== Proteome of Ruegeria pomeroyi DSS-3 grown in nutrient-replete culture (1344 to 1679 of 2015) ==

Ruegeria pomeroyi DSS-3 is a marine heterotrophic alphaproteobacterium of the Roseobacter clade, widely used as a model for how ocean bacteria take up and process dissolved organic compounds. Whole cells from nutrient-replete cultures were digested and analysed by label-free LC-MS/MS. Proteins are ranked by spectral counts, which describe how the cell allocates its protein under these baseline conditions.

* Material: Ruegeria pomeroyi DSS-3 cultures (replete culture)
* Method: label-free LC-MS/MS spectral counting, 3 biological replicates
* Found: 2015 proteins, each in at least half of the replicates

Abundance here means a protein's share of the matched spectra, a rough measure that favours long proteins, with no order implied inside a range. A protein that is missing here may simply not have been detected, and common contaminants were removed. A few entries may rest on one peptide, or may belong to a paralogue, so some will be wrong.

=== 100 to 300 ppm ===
id	protein_name
AAV93344.1	ribokinase
AAV93399.1	transcriptional regulator, putative
AAV93401.1	glutaredoxin
AAV93544.1	iojap-related protein
AAV93592.1	ubiquinol--cytochrome c reductase, cytochrome B
AAV93604.1	hypothetical protein SPO0286
AAV93610.1	efflux transporter, RND family, MFP subunit
AAV93616.1	acyl-CoA dehydrogenase family protein
AAV93655.1	cell division ATP-binding protein FtsE
AAV93692.1	hypothetical protein SPO0374
AAV93703.1	2-hydroxychromene-2-carboxylate isomerase, putative
AAV93733.2	D-isomer specific 2-hydroxyacid dehydrogenase family protein
AAV93737.1	rod shape-determining protein MreC
AAV93755.1	cold shock family protein
AAV93780.1	antibiotic biosynthesis monooxygenase domain protein
AAV93840.1	phosphoglycerate mutase family protein
AAV93877.1	hypothetical protein SPO0562
AAV93897.1	acyl-CoA dehydrogenase
AAV93899.1	aspartate aminotransferase
AAV93901.1	acyl-carrier domain protein
AAV93902.1	hypothetical protein SPO0587
AAV93987.1	maleylacetoacetate isomerase
AAV93988.1	glyoxalase family protein
AAV94039.1	PaaX domain protein
AAV94051.1	hypothetical protein SPO0746
AAV94063.1	beta-ketoadipyl CoA thiolase
AAV94069.1	cytochrome P450 family protein
AAV94091.1	thioesterase family protein
AAV94092.1	phosphoglycolate phosphatase
AAV94099.1	copper-translocating P-type ATPase
AAV94111.1	N-(5'phosphoribosyl)anthranilate isomerase
AAV94141.1	hypothetical protein SPO0836
AAV94190.1	hydrolase, alpha/beta fold family
AAV94209.1	leucine-responsive regulatory protein, putative
AAV94243.1	hypothetical protein SPO0938
AAV94248.1	hypothetical protein SPO0943
AAV94284.1	transcriptional regulator, LysR family
AAV94290.1	zinc uptake regulation protein
AAV94293.1	transcriptional regulator SoxR
AAV94296.1	thioredoxin SoxW
AAV94309.1	endoribonuclease L-PSP family protein
AAV94311.1	hypothetical protein SPO1007
AAV94326.1	transcriptional regulator, putative
AAV94360.1	hypothetical protein SPO1060
AAV94368.1	hypothetical protein SPO1068
AAV94403.1	hypothetical protein SPO1103
AAV94406.2	hypothetical protein SPO1106
AAV94428.1	hypothetical protein SPO1128
AAV94432.1	glycine betaine/proline ABC transporter, ATP-binding protein
AAV94463.1	hypothetical protein SPO1164
AAV94481.1	hypothetical protein SPO1185
AAV94482.1	TPR domain protein
AAV94498.1	cell division protein ftsQ
AAV94528.1	hypothetical protein SPO1233
AAV94551.1	hypothetical protein SPO1259
AAV94573.1	hypothetical protein SPO1281
AAV94602.1	preprotein translocase, SecG subunit
AAV94610.1	thiamine pyrophosphokinase
AAV94637.1	lipoprotein, putative
AAV94684.1	hydrophobe/amphiphile efflux-1 family protein
AAV94749.1	OmpA family protein
AAV94860.1	gamma-glutamylmethylamide synthase
AAV94919.1	tyrosine recombinase XerD
AAV94966.1	ATP-dependent DNA helicase RecG
AAV94978.1	hypothetical protein SPO1693
AAV95010.1	esterase, putative
AAV95017.1	pirin domain protein
AAV95056.1	dihydroorotate dehydrogenase family protein
AAV95081.1	hypothetical protein SPO1802
AAV95083.1	hypothetical protein SPO1804
AAV95089.1	sodium/solute symporter family protein
AAV95178.1	DNA-3-methyladenine glycosylase I
AAV95180.1	transcription regulator, TetR family
AAV95185.1	hypothetical protein SPO1907
AAV95214.1	branched-chain amino acid ABC transporter, ATP-binding protein
AAV95224.1	phosphate ABC transporter, periplasmic phosphate-binding protein
AAV95235.1	acetoacetyl-CoA synthase
AAV95244.1	acyl-CoA dehydrogenase family protein
AAV95254.1	hypothetical protein SPO1978
AAV95292.1	exoV domain protein
AAV95309.1	NOL1/NOP2/sun family protein
AAV95339.1	DNA-binding protein, putative
AAV95351.1	GTP-binding protein HflX
AAV95355.1	hypothetical protein SPO2084
AAV95379.1	trimethylamine methyltransferase family protein
AAV95417.1	anthranilate synthase component II
AAV95441.1	metallo-beta-lactamase family protein
AAV95474.1	hypothetical protein SPO2208
AAV95487.1	von Willebrand factor type A domain protein
AAV95489.1	hypothetical protein SPO2223
AAV95509.1	hypothetical protein SPO2243
AAV95558.1	hypothetical protein SPO2296
AAV95563.1	osmC-like family protein
AAV95599.1	decarboxylase family protein
AAV95656.1	carbon monoxide dehydrogenase, medium subunit
AAV95677.1	D-isomer specific 2-hydroxyacid dehydrogenase family protein
AAV95711.1	4-hydroxythreonine-4-phosphate dehydrogenase
AAV95721.1	agmatinase
AAV95756.1	Iron-sulfur cluster assembly family protein
AAV95770.1	hypothetical protein SPO2520
AAV95800.1	transcriptional regulator, GntR family
AAV95810.1	L-fuculose phosphate aldolase
AAV95815.1	hypothetical protein SPO2567
AAV95865.1	iron-sulfur cluster assembly accessory protein
AAV95874.1	C4-dicarboxylate transport transcriptional regulatory protein
AAV95875.1	C4-dicarboxylate transport sensor protein
AAV95893.1	hypothetical protein SPO2648
AAV95976.1	type I restriction-modification system, S subunit
AAV95978.1	hypothetical protein SPO2736
AAV95983.1	hydrolase, TatD family
AAV95991.1	trimethylamine methyltransferase family protein
AAV96004.1	NADH dehydrogenase I, N subunit
AAV96010.1	hypothetical protein SPO2769
AAV96016.1	hypothetical protein SPO2775
AAV96031.1	methylcrotonyl-CoA carboxylase, beta subunit
AAV96041.1	3-deoxy-D-manno-octulosonic acid transferase
AAV96043.1	bmp family protein
AAV96044.1	sugar ABC transporter, ATP-binding protein
AAV96078.1	hypothetical protein SPO2837
AAV96136.1	pH adaption potassium efflux system protein PhaD
AAV96137.1	pH adaption potassium efflux system protein PhaE
AAV96152.1	thioesterase family protein
AAV96228.1	hypothetical protein SPO2990
AAV96234.1	peptide/nickel/opine uptake family ABC transporter, permease protein
AAV96262.1	strictosidine synthase family protein
AAV96290.1	hypothetical protein SPO3054
AAV96294.1	sulfate transporter family protein
AAV96331.1	hypothetical protein SPO3096
AAV96362.1	primosomal protein N'
AAV96401.1	hypothetical protein SPO3166
AAV96409.1	hypothetical protein SPO3174
AAV96471.1	ATP synthase F0, A subunit
AAV96522.1	branched-chain amino acid ABC transporter, ATP-binding protein
AAV96530.1	GDSL-like lipase/acylhydrolase, putative
AAV96591.1	Manganese ABC transporter, permease protein
AAV96620.1	hypothetical protein SPO3393
AAV96648.2	ATP-dependent protease La domain protein
AAV96754.1	serine hydroxymethyltransferase
AAV96848.1	cold shock protein CspA
AAV96857.1	molybdopterin converting factor, subunit 1
AAV96863.1	peptidase, family S49
AAV96901.1	hypothetical protein SPO3679
AAV96910.1	transcriptional regulator, MarR family
AAV96911.1	gentisate 1,2-dioxygenase
AAV96952.1	glycerophosphoryl diester phosphodiesterase, putative
AAV96959.1	methyltransferase, putative
AAV96979.1	acetyltransferase, GNAT family
AAV97050.1	hypothetical protein SPO3836
AAV97055.1	transcriptional regulator, TetR family
AAV97081.1	sensor histidine kinase RegB
AAV97157.1	cytidylate kinase (plasmid)
AAV97169.1	Na(+)-translocating NADH-quinone reductase subunit B (plasmid)
AAV97198.2	glycine cleavage system H protein (plasmid)
AAV97206.1	aspartate aminotransferase (plasmid)
AAV97232.1	hypothetical protein SPOA0095 (plasmid)
AAV97282.1	beta-hydroxyaspartate aldolase (plasmid)
AAV97305.1	MOSC domain protein (plasmid)
AAV97435.1	transcriptional regulator, GntR family (plasmid)
AAV97454.1	hypothetical protein SPOA0322 (plasmid)
AAV97468.1	transcriptional regulator, LacI family (plasmid)
AAV97472.1	tautomerase (plasmid)
AAV97513.1	spermidine/putrescine ABC transporter, periplasmic substrate-binding protein (plasmid)
AAV97532.1	endoribonuclease L-PSP family protein (plasmid)
AAV97578.1	hypothetical protein SPOA0074 (plasmid)
acpS	Holo-[acyl-carrier-protein] synthase
AHB86007.1	hypothetical protein SPO0360a
AHB86020.1	Signal transduction
AHB86022.1	hypothetical protein SPO1412a
AHB86023.1	Aminotransferase
AHC32567.1	Esterase-lipase (plasmid)
CAV25261.1	unnamed protein product
CBF94442.1	unnamed protein product
CBV16060.1	unnamed protein product
coaD	Phosphopantetheine adenylyltransferase
coaE	Dephospho-CoA kinase
coaX	Type III pantothenate kinase
dapB	4-hydroxy-tetrahydrodipicolinate reductase
dnaA	Chromosomal replication initiator protein DnaA
dut	Deoxyuridine 5'-triphosphate nucleotidohydrolase
dxr	1-deoxy-D-xylulose 5-phosphate reductoisomerase
engB	Probable GTP-binding protein EngB
fabZ	3-hydroxyacyl-[acyl-carrier-protein] dehydratase FabZ
hisA1	1-(5-phosphoribosyl)-5-[(5-phosphoribosylamino)methylideneamino] imidazole-4-carboxamide isomerase 1
hisA2	1-(5-phosphoribosyl)-5-[(5-phosphoribosylamino)methylideneamino] imidazole-4-carboxamide isomerase 2
hisB	Imidazoleglycerol-phosphate dehydratase
hisE	Phosphoribosyl-ATP pyrophosphatase
hslV	ATP-dependent protease subunit HslV
ihfA	Integration host factor subunit alpha
ispDF	Bifunctional enzyme IspD/IspF
kynA	Tryptophan 2,3-dioxygenase
lpxK	Tetraacyldisaccharide 4'-kinase
mnmE	tRNA modification GTPase MnmE
mraZ	Transcriptional regulator MraZ
murD	UDP-N-acetylmuramoylalanine--D-glutamate ligase
queA	S-adenosylmethionine:tRNA ribosyltransferase-isomerase
queF	NADPH-dependent 7-cyano-7-deazaguanine reductase
recR	Recombination protein RecR
rimM	Ribosome maturation factor RimM
rpiA	Ribose-5-phosphate isomerase A
rplW	Large ribosomal subunit protein uL23
rpmG	Large ribosomal subunit protein bL33
rpsQ	Small ribosomal subunit protein uS17
rsmA	Ribosomal RNA small subunit methyltransferase A
SPO0007	dITP/XTP pyrophosphatase
SPO0106	UPF0246 protein SPO0106
SPO1436	L-carnitine dehydrogenase/betainyl-CoA thioesterase
SPO3827	UPF0178 protein SPO3827
SPO3892	Nucleoside triphosphate pyrophosphatase
tdk	Thymidine kinase
trmB	tRNA (guanine-N(7)-)-methyltransferase
WP_011045798.1	CCA tRNA nucleotidyltransferase
WP_011045842.1	carbon-nitrogen hydrolase family protein
WP_011045853.1	LptA/OstA family protein
WP_011045866.1	bifunctional nicotinamidase/pyrazinamidase
WP_011045884.1	HlyD family efflux transporter periplasmic adaptor subunit
WP_011045935.1	NADH:flavin oxidoreductase
WP_011045991.1	Lrp/AsnC family transcriptional regulator
WP_011046071.1	molybdopterin-binding protein
WP_011046092.1	TlpA family protein disulfide reductase
WP_011046404.1	xanthine dehydrogenase molybdopterin binding subunit
WP_011046447.1	molybdenum ABC transporter ATP-binding protein
WP_011046490.1	hydroxyphenylacetyl-CoA thioesterase PaaI
WP_011046570.1	MarR family transcriptional regulator
WP_011046582.1	NAD(P)H-dependent oxidoreductase subunit E
WP_011046615.1	gamma-glutamyltransferase family protein
WP_011046637.1	N-acetyltransferase
WP_011046641.1	5-(carboxyamino)imidazole ribonucleotide synthase
WP_011046644.1	Hsp20 family protein
WP_011046647.1	hypothetical protein
WP_011046744.1	sulfur oxidation c-type cytochrome SoxA
WP_011046823.1	SLC13 family permease
WP_011046886.1	N(2)-acetyl-L-2,4-diaminobutanoate deacetylase DoeB
WP_011046905.1	DUF2147 domain-containing protein
WP_011047025.1	metalloregulator ArsR/SmtB family transcription factor
WP_011047026.1	alpha/beta hydrolase
WP_011047030.1	alpha/beta hydrolase
WP_011047048.1	TerB family tellurite resistance protein
WP_011047054.1	nitrile hydratase subunit beta
WP_011047107.1	GntR family transcriptional regulator
WP_011047112.1	pyrimidine 5'-nucleotidase
WP_011047116.1	GatB/YqeY domain-containing protein
WP_011047161.1	monovalent cation:proton antiporter-2 (CPA2) family protein
WP_011047242.1	PAS-domain containing protein
WP_011047252.1	cytochrome c-550 PedF
WP_011047270.1	glycosyltransferase
WP_011047316.1	aminomethyltransferase family protein
WP_011047418.1	iron-sulfur cluster assembly scaffold protein
WP_011047483.1	DNA primase
WP_011047493.1	riboflavin synthase
WP_011047517.1	cupin domain-containing protein
WP_011047569.1	Gfo/Idh/MocA family oxidoreductase
WP_011047594.1	virulence factor
WP_011047671.1	PQQ-dependent sugar dehydrogenase
WP_011047695.1	nitronate monooxygenase family protein
WP_011047697.1	SDR family oxidoreductase
WP_011047698.1	acyl-CoA dehydrogenase family protein
WP_011047702.1	enoyl-CoA hydratase
WP_011047723.1	DUF2059 domain-containing protein
WP_011047725.1	ATP-binding cassette domain-containing protein
WP_011047759.1	DUF1330 domain-containing protein
WP_011047786.1	PfkB family carbohydrate kinase
WP_011047825.1	cytochrome c
WP_011047829.1	peroxiredoxin
WP_011047863.1	cold shock domain-containing protein
WP_011047875.1	cyclic pyranopterin monophosphate synthase MoaC
WP_011048005.1	autoinducer synthase
WP_011048072.1	IclR family transcriptional regulator
WP_011048075.1	TRAP transporter substrate-binding protein
WP_011048111.1	(2Fe-2S)-binding protein
WP_011048163.1	LPS export ABC transporter permease LptG
WP_011048178.1	nucleoside triphosphate pyrophosphohydrolase
WP_011048228.1	hypothetical protein
WP_011048268.1	TIM barrel protein
WP_011048293.1	N-acetylmuramoyl-L-alanine amidase
WP_011048371.1	isopenicillin N synthase family oxygenase
WP_011048463.1	NADH-quinone oxidoreductase subunit M
WP_011048495.1	DegT/DnrJ/EryC1/StrS family aminotransferase
WP_011048501.1	glycosyltransferase family 4 protein
WP_011048566.1	precorrin-2 C(20)-methyltransferase
WP_011048573.1	uroporphyrinogen-III C-methyltransferase
WP_011048593.1	monovalent cation/H+ antiporter subunit A
WP_011048606.1	DUF1330 domain-containing protein
WP_011048608.1	arsenate reductase (glutaredoxin)
WP_011048655.1	guanine deaminase
WP_011048704.1	bifunctional proline dehydrogenase/L-glutamate gamma-semialdehyde dehydrogenase PutA
WP_011048723.1	aminotransferase class V-fold PLP-dependent enzyme
WP_011048786.1	tetratricopeptide repeat protein
WP_011048810.1	50S ribosomal protein L11 methyltransferase
WP_011048844.1	bifunctional riboflavin kinase/FAD synthetase
WP_011048865.1	extensin family protein
WP_011048881.1	aldehyde dehydrogenase family protein
WP_011048885.1	class II histone deacetylase
WP_011048920.1	PLP-dependent aminotransferase family protein
WP_011048941.1	GNAT family N-acetyltransferase
WP_011048981.1	response regulator transcription factor
WP_011048995.1	isocitrate lyase/phosphoenolpyruvate mutase family protein
WP_011049019.1	hypothetical protein
WP_011049043.1	glycine C-acetyltransferase
WP_011049052.1	SDR family oxidoreductase
WP_011049116.1	LPS assembly lipoprotein LptE
WP_011049138.1	DUF427 domain-containing protein
WP_011049174.1	class I SAM-dependent methyltransferase
WP_011049267.1	hypothetical protein
WP_011049312.1	molybdenum cofactor biosynthesis protein MoaE
WP_011049317.1	SDR family oxidoreductase
WP_011049321.1	ABC transporter ATP-binding protein
WP_011049330.1	guanylate cyclase
WP_011049346.1	FAD-dependent oxidoreductase
WP_011049352.1	hypothetical protein
WP_011049396.1	NlpC/P60 family protein
WP_011049434.1	SDR family oxidoreductase
WP_011049483.1	peptidoglycan DD-metalloendopeptidase family protein
WP_011049502.1	alpha/beta hydrolase
WP_011049554.1	alpha/beta fold hydrolase
WP_011049558.1	FxsA family protein
WP_011241808.1	2-oxo-hepta-3-ene-1,7-dioic acid hydratase
WP_011241826.1	3-keto-5-aminohexanoate cleavage protein
WP_011241853.1	transporter substrate-binding domain-containing protein
WP_011241865.1	AAA family ATPase
WP_011242064.1	carnitinyl-CoA dehydratase
WP_011242101.1	DUF4202 domain-containing protein
WP_030003250.1	AAA family ATPase
WP_030003267.1	SRPBCC family protein
WP_044028028.1	DUF6280 family protein
WP_044028603.1	Bax inhibitor-1/YccA family protein
WP_044028834.1	benzoyl-CoA 2,3-epoxidase subunit BoxA
WP_044028882.1	hypothetical protein
WP_044029190.1	single-stranded-DNA-specific exonuclease RecJ
WP_044029351.1	gamma-glutamylcyclotransferase
WP_044029484.1	hypothetical protein
WP_051420329.1	hypothetical protein
WP_051420405.1	feruloyl-CoA synthase
WP_144083983.1	hypothetical protein
WP_193385774.1	helix-turn-helix domain-containing protein
xseA	Exodeoxyribonuclease 7 large subunit
znuC	Zinc import ATP-binding protein ZnuC